# Nat10, RNA cytidine acetyltransferase in Cricetulus griseus

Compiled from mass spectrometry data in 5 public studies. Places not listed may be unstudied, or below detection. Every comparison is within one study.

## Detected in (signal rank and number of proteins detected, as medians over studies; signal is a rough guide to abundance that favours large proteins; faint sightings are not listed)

CHO-K1GS cells: #300 of 4700 (1 study)
CHO-K1 cells: #700 of 4400 (3 studies, 470 to 1300)
V79 cells: #1000 of 2200 (1 study)

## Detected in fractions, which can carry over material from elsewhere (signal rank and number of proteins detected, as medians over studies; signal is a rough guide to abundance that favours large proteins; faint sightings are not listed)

CHO cells, subcellular fractions pooled: #1100 of 4600 (1 study)